Small-molecule content of mouse colon from TIGAR-floxed control mice

Whole colon tissue was taken from mice carrying loxP sites around exon 2 of the TIGAR gene but no Cre recombinase, so TIGAR is intact. The mice drank plain water as the untreated baseline for a colitis study. TIGAR (TP53-induced glycolysis and apoptosis regulator) is a fructose-2,6-bisphosphatase that diverts glucose toward the pentose phosphate pathway and supports NADPH production. Polar and acidic metabolites were extracted in cold methanol and measured by HILIC LC-MS in negative ion mode.

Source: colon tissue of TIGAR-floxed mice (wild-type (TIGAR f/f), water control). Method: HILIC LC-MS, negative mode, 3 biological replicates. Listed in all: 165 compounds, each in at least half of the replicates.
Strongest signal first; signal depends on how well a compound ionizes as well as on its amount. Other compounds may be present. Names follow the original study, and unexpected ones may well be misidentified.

1. Palmitic acid
2. Lactic acid
3. Stearic acid
4. Arachidonic acid
5. Taurine
6. Fructose
7. Uracil
8. Docosahexaenoic acid
9. Glutamic acid
10. beta-Alanine
11. Crotonic acid
12. Dihomo-gamma-linolenic acid
13. Cysteinesulfinic acid
14. Linoleic acid
15. Glutathione disulfide
16. Xanthine
17. Myristic acid
18. FA 9:0
19. Lauric acid
20. Adrenic acid
21. Threonic acid
22. Glutamine
23. Aspartic acid
24. Hypoxanthine
25. Methylmalonic acid
26. AMP
27. NAD+
28. Palmitoleic acid
29. Glutathione
30. Citric acid
31. 3-Hydroxy-3-methylglutaric acid
32. Creatine
33. 2-Methylbenzoic acid
34. UDP-N-acetylglucosamine
35. Cyclic ADP-ribose
36. Hydrocinnamic acid
37. Uridine
38. 16-Hydroxyhexadecanoic acid
39. Cholic acid
40. 3-Aminoisobutyric acid
41. Undecanoic acid
42. IMP
43. Threonine
44. Maleic acid
45. Uric acid
46. Phosphoethanolamine
47. FA 20:1
48. Pentadecanoic acid
49. beta-Leucine
50. Fumaric acid
51. Tridecylic acid
52. Salicylic acid
53. Threonic acid 1,4-lactone
54. Adenosine
55. Phenylalanine
56. Ascorbic acid 2-sulfate
57. Caprylic acid
58. EPA
59. Glyceric acid
60. ADP
61. 5-Aminovaleric acid
62. cis-4-Hydroxy-D-proline
63. Gluconic acid
64. Tyrosine
65. Glycerol 3-phosphate
66. alpha-Linolenic acid
67. Serine
68. Phosphocreatine
69. LPG 18:2
70. 4-Oxoproline
71. Pantothenic acid
72. UMP
73. Pyruvic acid
74. 2-Hydroxyglutaric acid
75. Adenine
76. 12-Hydroxydodecanoic acid
77. Vanillin
78. 5'-Methylthioadenosine
79. 4-Hydroxybenzaldehyde
80. Malonic acid
81. 3-Hydroxybutyric acid
82. Malic acid
83. Glucose 6-phosphate
84. Deoxycholic acid
85. Tryptophan
86. Glycine
87. GMP
88. ATP
89. N-Acetylaspartic acid
90. Anserine
91. Succinic semialdehyde
92. ADP-ribose
93. Asparagine
94. Hypotaurine
95. Thymidine
96. N-Acetylasparagine
97. Itaconic acid
98. cis-Aconitic acid
99. 12,13-DiHOME
100. Mannitol
101. Valeric acid
102. Decanoic acid
103. 6-Phosphogluconic acid
104. Citraconic acid
105. Heptanoic acid
106. Guanosine
107. Hippuric acid
108. Gluconolactone
109. N-Arachidonoyl taurine
110. UDP-glucuronic acid
111. N-Formylmethionine
112. GABA
113. Ribose 5-phosphate
114. 3-Hydroxy-3-methylbutanoic acid
115. Ornithine
116. Fructose 6-phosphate
117. 2-Furoic acid
118. N-Ethylglycine
119. Arginine
120. N-Acetylglucosamine 1-phosphate
121. Citrulline
122. Indoxyl sulfate
123. 2-Aminoadipic acid
124. 1,5-Anhydrosorbitol
125. Orotidine
126. N-Glycolylneuraminic acid
127. 5-Aminolevulinic acid
128. NADP+
129. N-Acetylornithine
130. Sedoheptulose 7-phosphate
131. Lyxose
132. Cytidine
133. Glycylleucine
134. Pyrrole-2-carboxylic acid
135. Glucuronic acid
136. 2-Oxoglutaric acid
137. Pseudouridine
138. Succinic acid
139. Adipic acid
140. N-Acetylglycine
141. GDP-fucose
142. Ascorbic acid
143. Xanthosine
144. Xylulose 5-phosphate
145. Isobutyric acid
146. UDP
147. 2-Acetamido-N-beta-aspartyl-2-deoxyhexopyranosylamine
148. cAMP
149. Glucose 1,6-bisphosphate
150. Xylitol
151. 5-Hydroxyindoleacetic acid
152. Mesaconic acid
153. 3-Coumaric acid
154. Perillic acid
155. GDP-mannose
156. 3-Isopropylmalic acid
157. Argininosuccinic acid
158. FAD
159. 1-Methylhistidine
160. Dodecanedioic acid
161. 4-Hydroxyphenyllactic acid
162. N-Acetylmethionine
163. N-Acetylgalactosamine 4-sulfate
164. 3-Phosphoglyceric acid
165. Histidine

Free long-chain fatty acids (palmitic, stearic and arachidonic acids) and lactate give the strongest signals, with taurine, glutamate and uracil also prominent, which is typical of gut tissue. Negative-mode detection favours carboxylic acids and phosphates, so intensities reflect ionisation efficiency as well as amount.